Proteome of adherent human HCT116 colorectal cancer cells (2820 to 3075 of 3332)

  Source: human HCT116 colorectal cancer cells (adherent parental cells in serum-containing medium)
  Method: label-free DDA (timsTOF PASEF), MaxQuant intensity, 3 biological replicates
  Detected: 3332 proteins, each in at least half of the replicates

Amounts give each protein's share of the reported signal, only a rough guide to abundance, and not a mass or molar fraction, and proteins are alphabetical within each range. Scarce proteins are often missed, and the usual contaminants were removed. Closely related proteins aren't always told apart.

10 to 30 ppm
  AAGAB Alpha- and gamma-adaptin-binding protein p34 [Q6PD74]
  ABCC2 ATP-binding cassette sub-family C member 2 [Q92887]
  ABI2 Abl interactor 2 [Q9NYB9]
  ACP1 Low molecular weight phosphotyrosine protein phosphatase [P24666]
  ADGRE5 Adhesion G protein-coupled receptor E5 [P48960]
  AKAP9 A-kinase anchor protein 9 [Q99996]
  ALDH4A1 Delta-1-pyrroline-5-carboxylate dehydrogenase, mitochondrial [P30038]
  ANKRD17 Ankyrin repeat domain-containing protein 17 [O75179]
  ARHGAP17 Rho GTPase-activating protein 17 [Q68EM7]
  ARHGEF12 Rho guanine nucleotide exchange factor 12 [Q9NZN5]
  ARHGEF16 Rho guanine nucleotide exchange factor 16 [Q5VV41]
  ARHGEF2 Rho guanine nucleotide exchange factor 2 [Q92974]
  ARVCF Splicing regulator ARVCF [O00192]
  ATP6V0A1 V-type proton ATPase 116 kDa subunit a 1 [Q93050]
  AVEN Cell death regulator Aven [Q9NQS1]
  BLMH Bleomycin hydrolase [Q13867]
  BOD1/BOD1L1 Biorientation of chromosomes in cell division protein 1 [Q96IK1]
  BRD4 Bromodomain-containing protein 4 [O60885]
  BUB1B Mitotic checkpoint serine/threonine-protein kinase BUB1 beta [O60566]
  C5orf22 UPF0489 protein C5orf22 [Q49AR2]
  CASK Peripheral plasma membrane protein CASK [O14936]
  CBX8 Chromobox protein homolog 8 [Q9HC52]
  CCDC12 Coiled-coil domain-containing protein 12 [Q8WUD4]
  CCDC22 Coiled-coil domain-containing protein 22 [O60826]
  CD320 CD320 antigen [Q9NPF0]
  CD99 CD99 antigen [P14209]
  CDC23 Cell division cycle protein 23 homolog [Q9UJX2]
  CDK12 Cyclin-dependent kinase 12 [Q9NYV4]
  CDK4 Cyclin-dependent kinase 4 [P11802]
  CERT1 Ceramide transfer protein [Q9Y5P4]
  CHTF18 Chromosome transmission fidelity protein 18 homolog [Q8WVB6]
  CMSS1 Protein CMSS1 [Q9BQ75]
  COMMD9 COMM domain-containing protein 9 [Q9P000]
  CORO1B Coronin-1B [Q9BR76]
  CRAT Carnitine O-acetyltransferase [P43155]
  CRIP1 Cysteine-rich protein 1 [P50238]
  CRYBG1 Beta/gamma crystallin domain-containing protein 1 [Q9Y4K1]
  CSRP2 Cysteine and glycine-rich protein 2 [Q16527]
  CTC1 CST complex subunit CTC1 [Q2NKJ3]
  CTDP1 RNA polymerase II subunit A C-terminal domain phosphatase [Q9Y5B0]
  CTSZ Cathepsin Z [Q9UBR2]
  CWC22 Pre-mRNA-splicing factor CWC22 homolog [Q9HCG8]
  CWC27 Spliceosome-associated protein CWC27 homolog [Q6UX04]
  DAG1 Dystroglycan 1 [Q14118]
  DCTN4 Dynactin subunit 4 [Q9UJW0]
  DCUN1D5 DCN1-like protein 5 [Q9BTE7]
  DDX50 ATP-dependent RNA helicase DDX50 [Q9BQ39]
  DEF6 Differentially expressed in FDCP 6 homolog [Q9H4E7]
  DIDO1 Death-inducer obliterator 1 [Q9BTC0]
  DIP2B Disco-interacting protein 2 homolog B [Q9P265]
  DLG3 Disks large homolog 3 [Q92796]
  DLGAP4 Disks large-associated protein 4 [Q9Y2H0]
  DNAJB4 DnaJ homolog subfamily B member 4 [Q9UDY4]
  DNPEP Aspartyl aminopeptidase [Q9ULA0]
  DUSP12 Dual specificity protein phosphatase 12 [Q9UNI6]
  EARS2 Nondiscriminating glutamyl-tRNA synthetase EARS2, mitochondrial [Q5JPH6]
  ECSIT Evolutionarily conserved signaling intermediate in Toll pathway, mitochondrial [Q9BQ95]
  EED Polycomb protein EED [O75530]
  EFHD2 EF-hand domain-containing protein D2 [Q96C19]
  EHBP1L1 EH domain-binding protein 1-like protein 1 [Q8N3D4]
  EIF1AD Probable RNA-binding protein EIF1AD [Q8N9N8]
  EIF2B3 Translation initiation factor eIF2B subunit gamma [Q9NR50]
  EIF4EBP2 Eukaryotic translation initiation factor 4E-binding protein 2 [Q13542]
  EIF4G3 Eukaryotic translation initiation factor 4 gamma 3 [O43432]
  ENO2 Gamma-enolase [P09104]
  ENOSF1 Mitochondrial enolase superfamily member 1 [Q7L5Y1]
  ERCC6L DNA excision repair protein ERCC-6-like [Q2NKX8]
  ETNK1 Ethanolamine kinase 1 [Q9HBU6]
  EYA3 Protein phosphatase EYA3 [Q99504]
  FAHD2A/FAHD2B Oxaloacetate tautomerase FAHD2A, mitochondrial [Q96GK7]
  FAIM Fas apoptotic inhibitory molecule 1 [Q9NVQ4]
  FAM111A Serine protease FAM111A [Q96PZ2]
  FAM118B Protein FAM118B [Q9BPY3]
  FNDC3A Fibronectin type-III domain-containing protein 3A [Q9Y2H6]
  FOXK2 Forkhead box protein K2 [Q01167]
  FOXO3 Forkhead box protein O3 [O43524]
  FRMD8 FERM domain-containing protein 8 [Q9BZ67]
  FYCO1 FYVE and coiled-coil domain-containing protein 1 [Q9BQS8]
  GATD1 Glutamine amidotransferase-like class 1 domain-containing protein 1 [Q8NB37]
  GLB1 Beta-galactosidase [P16278]
  GNAQ Guanine nucleotide-binding protein G(q) subunit alpha [P50148]
  GNL3L Guanine nucleotide-binding protein-like 3-like protein [Q9NVN8]
  GOLGA2 Golgin subfamily A member 2 [Q08379]
  GOLPH3/GOLPH3L Golgi phosphoprotein 3 [Q9H4A6]
  GOPC Golgi-associated PDZ and coiled-coil motif-containing protein [Q9HD26]
  GPKOW G-patch domain and KOW motifs-containing protein [Q92917]
  GYS1 Glycogen [starch] synthase, muscle [P13807]
  HEXA Beta-hexosaminidase subunit alpha [P06865]
  HIF1AN Hypoxia-inducible factor 1-alpha inhibitor [Q9NWT6]
  HSPA12A Heat shock 70 kDa protein 12A [O43301]
  HTATIP2 Protein HTATIP2 [Q9BUP3]
  ILK Scaffold protein ILK [Q13418]
  ILVBL 2-hydroxyacyl-CoA lyase 2 [A1L0T0]
  INTS13 Integrator complex subunit 13 [Q9NVM9]
  INTS7 Integrator complex subunit 7 [Q9NVH2]
  IRF2BP1 Interferon regulatory factor 2-binding protein 1 [Q8IU81]
  JPT2 Jupiter microtubule associated homolog 2 [Q9H910]
  JUNB Transcription factor JunB [P17275]
  KCNK1 Potassium channel subfamily K member 1 [O00180]
  KDM5C/KDM5D/KDM5B Lysine-specific demethylase 5C [P41229]
  KDSR 3-ketodihydrosphingosine reductase [Q06136]
  KIFC1 Kinesin-like protein KIFC1 [Q9BW19]
  LDLR Low-density lipoprotein receptor [P01130]
  LIG3 DNA ligase 3 [P49916]
  LIMS1 LIM and senescent cell antigen-like-containing domain protein 1 [P48059]
  LNPEP Leucyl-cystinyl aminopeptidase [Q9UIQ6]
  LZTFL1 Leucine zipper transcription factor-like protein 1 [Q9NQ48]
  MAGED2 Melanoma-associated antigen D2 [Q9UNF1]
  MAPT Microtubule-associated protein tau [P10636]
  MAVS Mitochondrial antiviral-signaling protein [Q7Z434]
  MED12 Mediator of RNA polymerase II transcription subunit 12 [Q93074]
  MED23 Mediator of RNA polymerase II transcription subunit 23 [Q9ULK4]
  MICU2 Calcium uptake protein 2, mitochondrial [Q8IYU8]
  MIPEP Mitochondrial intermediate peptidase [Q99797]
  MLST8 Target of rapamycin complex subunit LST8 [Q9BVC4]
  MORC3 MORC family CW-type zinc finger protein 3 [Q14149]
  MROH1 Maestro heat-like repeat-containing protein family member 1 [Q8NDA8]
  MRPL17 Large ribosomal subunit protein bL17m [Q9NRX2]
  MRPL40 Large ribosomal subunit protein mL40 [Q9NQ50]
  MRPS18A Large ribosomal subunit protein mL66 [Q9NVS2]
  MRPS28 Small ribosomal subunit protein bS1m [Q9Y2Q9]
  MVK Mevalonate kinase [Q03426]
  MYCBP c-Myc-binding protein [Q99417]
  NCAPH Condensin complex subunit 2 [Q15003]
  NCBP2 Nuclear cap-binding protein subunit 2 [P52298]
  NEDD1 Protein NEDD1 [Q8NHV4]
  NIT1 Deaminated glutathione amidase [Q86X76]
  NOMO1 BOS complex subunit NOMO1 [Q15155]
  NOP10 H/ACA ribonucleoprotein complex subunit 3 [Q9NPE3]
  NPC2 NPC intracellular cholesterol transporter 2 [P61916]
  NQO2 Ribosyldihydronicotinamide dehydrogenase [quinone] [P16083]
  NRBP1 Nuclear receptor-binding protein [Q9UHY1]
  NUB1 NEDD8 ultimate buster 1 [Q9Y5A7]
  NUCKS1 Nuclear ubiquitous casein and cyclin-dependent kinase substrate 1 [Q9H1E3]
  NUDT19 Acyl-coenzyme A diphosphatase NUDT19 [A8MXV4]
  NUDT2 Bis(5'-nucleosyl)-tetraphosphatase [asymmetrical] [P50583]
  NUMB Protein numb homolog [P49757]
  NUP88 Nuclear pore complex protein Nup88 [Q99567]
  NVL Nuclear valosin-containing protein-like [O15381]
  NXN Nucleoredoxin [Q6DKJ4]
  OARD1 ADP-ribose glycohydrolase OARD1 [Q9Y530]
  OSTF1 Osteoclast-stimulating factor 1 [Q92882]
  PC Pyruvate carboxylase, mitochondrial [P11498]
  PCCB Propionyl-CoA carboxylase beta chain, mitochondrial [P05166]
  PCYT2 Ethanolamine-phosphate cytidylyltransferase [Q99447]
  PEX19 Peroxisomal biogenesis factor 19 [P40855]
  PIGS GPI-anchor transamidase component PIGS [Q96S52]
  PNO1 RNA-binding protein PNO1 [Q9NRX1]
  POLR3D DNA-directed RNA polymerase III subunit RPC4 [P05423]
  PPP1R11 E3 ubiquitin-protein ligase PPP1R11 [O60927]
  PPP2R1B Serine/threonine-protein phosphatase 2A 65 kDa regulatory subunit A beta isoform [P30154]
  PPP4R3A Serine/threonine-protein phosphatase 4 regulatory subunit 3A [Q6IN85]
  PRCP Lysosomal Pro-X carboxypeptidase [P42785]
  PRKAG1 5'-AMP-activated protein kinase subunit gamma-1 [P54619]
  PRKAR2B cAMP-dependent protein kinase type II-beta regulatory subunit [P31323]
  PRXL2B Prostamide/prostaglandin F synthase [Q8TBF2]
  PSME4 Proteasome activator complex subunit 4 [Q14997]
  PSMG2 Proteasome assembly chaperone 2 [Q969U7]
  PTPN2 Tyrosine-protein phosphatase non-receptor type 2 [P17706]
  PTPN6 Tyrosine-protein phosphatase non-receptor type 6 [P29350]
  PTPRA Receptor-type tyrosine-protein phosphatase alpha [P18433]
  PTPRG Receptor-type tyrosine-protein phosphatase gamma [P23470]
  RAB2B Ras-related protein Rab-2B [Q8WUD1]
  RAB3IL1 Guanine nucleotide exchange factor for Rab-3A [Q8TBN0]
  RAB8B Ras-related protein Rab-8B [Q92930]
  RAB9A Ras-related protein Rab-9A [P51151]
  RABGAP1 Rab GTPase-activating protein 1 [Q9Y3P9]
  RABL6 Rab-like protein 6 [Q3YEC7]
  RAD50 DNA repair protein RAD50 [Q92878]
  RBM15 RNA-binding protein 15 [Q96T37]
  RIPK1 Receptor-interacting serine/threonine-protein kinase 1 [Q13546]
  RPL22 Large ribosomal subunit protein eL22 [P35268]
  RPS6KA3/RPS6KA6 Ribosomal protein S6 kinase alpha-3 [P51812]
  RTF1 RNA polymerase-associated protein RTF1 homolog [Q92541]
  SAMD1 Sterile alpha motif domain-containing protein 1 [Q6SPF0]
  SCYL2 SCY1-like protein 2 [Q6P3W7]
  SEC24A Protein transport protein Sec24A [O95486]
  SEC62 Translocation protein SEC62 [Q99442]
  SEZ6L2 Seizure 6-like protein 2 [Q6UXD5]
  SIRT5 NAD-dependent protein deacylase sirtuin-5, mitochondrial [Q9NXA8]
  SIRT6 NAD-dependent protein deacylase sirtuin-6 [Q8N6T7]
  SLC25A32 Solute carrier family 25 member 32 [Q9H2D1]
  SLC30A7 Zinc transporter 7 [Q8NEW0]
  SMC5 Structural maintenance of chromosomes protein 5 [Q8IY18]
  SMC6 Structural maintenance of chromosomes protein 6 [Q96SB8]
  SNX17 Sorting nexin-17 [Q15036]
  SP3 Transcription factor Sp3 [Q02447]
  SPRYD7 SPRY domain-containing protein 7 [Q5W111]
  STIM1 Stromal interaction molecule 1 [Q13586]
  SYNE2 Nesprin-2 [Q8WXH0]
  TAF6L TAF6-like RNA polymerase II p300/CBP-associated factor-associated factor 65 kDa subunit 6L [Q9Y6J9]
  TAOK1 Serine/threonine-protein kinase TAO1 [Q7L7X3]
  TELO2 Telomere length regulation protein TEL2 homolog [Q9Y4R8]
  THOC5 THO complex subunit 5 [Q13769]
  TIMMDC1 Complex I assembly factor TIMMDC1, mitochondrial [Q9NPL8]
  TLK1 Serine/threonine-protein kinase tousled-like 1 [Q9UKI8]
  TMED4 Transmembrane emp24 domain-containing protein 4 [Q7Z7H5]
  TNIK TRAF2 and NCK-interacting protein kinase [Q9UKE5]
  TOP3B DNA topoisomerase 3-beta-1 [O95985]
  TXNRD2 Thioredoxin reductase 2, mitochondrial [Q9NNW7]
  UBE2Q1 Ubiquitin-conjugating enzyme E2 Q1 [Q7Z7E8]
  UBXN6 UBX domain-containing protein 6 [Q9BZV1]
  UNK RING finger protein unkempt homolog [Q9C0B0]
  UQCC1 Ubiquinol-cytochrome c reductase complex assembly factor 1 [Q9NVA1]
  UQCC2 Ubiquinol-cytochrome c reductase complex assembly factor 2 [Q9BRT2]
  USP3 Ubiquitin carboxyl-terminal hydrolase 3 [Q9Y6I4]
  UXS1 UDP-glucuronic acid decarboxylase 1 [Q8NBZ7]
  VAMP8 Vesicle-associated membrane protein 8 [Q9BV40]
  VPS18 Vacuolar protein sorting-associated protein 18 homolog [Q9P253]
  VPS25 Vacuolar protein-sorting-associated protein 25 [Q9BRG1]
  VSNL1 Visinin-like protein 1 [P62760]
  WAPL Wings apart-like protein homolog [Q7Z5K2]
  WASHC2C/WASHC2A WASH complex subunit 2C [Q9Y4E1]
  WBP11 WW domain-binding protein 11 [Q9Y2W2]
  WDR44 WD repeat-containing protein 44 [Q5JSH3]
  WDR48 WD repeat-containing protein 48 [Q8TAF3]
  XPO4 Exportin-4 [Q9C0E2]
  YTHDF3 YTH domain-containing family protein 3 [Q7Z739]
  ZC3H11A/ZC3H11C/ZC3H11B Zinc finger CCCH domain-containing protein 11A [O75152]
  ZC3H13 Zinc finger CCCH domain-containing protein 13 [Q5T200]
  ZMYM3 Zinc finger MYM-type protein 3 [Q14202]
  ZMYM4 Zinc finger MYM-type protein 4 [Q5VZL5]
  ZNF598 E3 ubiquitin-protein ligase ZNF598 [Q86UK7]
  ZNF787 Zinc finger protein 787 [Q6DD87]
  ZNF830 Zinc finger protein 830 [Q96NB3]
  ZW10 Centromere/kinetochore protein zw10 homolog [O43264]

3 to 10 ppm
  APP Amyloid-beta precursor protein [P05067]
  ARL15 ADP-ribosylation factor-like protein 15 [Q9NXU5]
  ARL2BP ADP-ribosylation factor-like protein 2-binding protein [Q9Y2Y0]
  ATL2 Atlastin-2 [Q8NHH9]
  ATP6V0C V-type proton ATPase 16 kDa proteolipid subunit c [P27449]
  BICD2 Protein bicaudal D homolog 2 [Q8TD16]
  CACTIN Splicing factor Cactin [Q8WUQ7]
  CARMIL1 F-actin-uncapping protein LRRC16A [Q5VZK9]
  COIL Coilin [P38432]
  DYNLT3 Dynein light chain Tctex-type 3 [P51808]
  FKBP2 Peptidyl-prolyl cis-trans isomerase FKBP2 [P26885]
  INO80C INO80 complex subunit C [Q6PI98]
  ITCH E3 ubiquitin-protein ligase Itchy homolog [Q96J02]
  ITGA5 Integrin alpha-5 [P08648]
  LSS Lanosterol synthase [P48449]
  MT-ND5 NADH-ubiquinone oxidoreductase chain 5 [P03915]
  P3H1 Prolyl 3-hydroxylase 1 [Q32P28]
  PI4K2A Phosphatidylinositol 4-kinase type 2-alpha [Q9BTU6]
  PLAUR Urokinase plasminogen activator surface receptor [Q03405]
  POP7 Ribonuclease P protein subunit p20 [O75817]
  RHOF Rho-related GTP-binding protein RhoF [Q9HBH0]
  RRAGC/RRAGD Ras-related GTP-binding protein C [Q9HB90]
  RSBN1L Lysine-specific demethylase RSBN1L [Q6PCB5]
  SNTB2 Beta-2-syntrophin [Q13425]
  TNPO2 Transportin-2 [O14787]
  TSSC4 U5 small nuclear ribonucleoprotein TSSC4 [Q9Y5U2]
  TUBGCP4 Gamma-tubulin complex component 4 [Q9UGJ1]
  UAP1 UDP-N-acetylhexosamine pyrophosphorylase [Q16222]
  VPS37A Vacuolar protein sorting-associated protein 37A [Q8NEZ2]
  XPO6 Exportin-6 [Q96QU8]